**Abelson interacting protein, isoform D (Abi), Drosophila melanogaster [A0A0B4K774]**

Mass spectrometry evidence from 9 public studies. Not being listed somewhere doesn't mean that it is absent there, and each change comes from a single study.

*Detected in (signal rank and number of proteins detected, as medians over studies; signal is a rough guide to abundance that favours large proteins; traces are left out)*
  head	no. 1900 of 5300 (3 studies, 1300 to 2000)
  S2R+ cells	no. 2400 of 4200 (1 study)
  prepupa	no. 3300 of 6900 (1 study)
  larva	no. 3300 of 5100 (2 studies, 3100 to 3500)
  testis	no. 3600 of 5700 (1 study)

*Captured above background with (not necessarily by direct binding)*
  anti-BRP immunoprecipitation vs IgG control — immunoprecipitates from synaptosome preparations of adult Drosophila melanogaster heads — 21-fold (n=4)
  MIM-Emerald pull-down vs yw control pull-down — anti-GFP pull-downs from salivary glands of third instar Drosophila melanogaster larvae — 12-fold (n=4)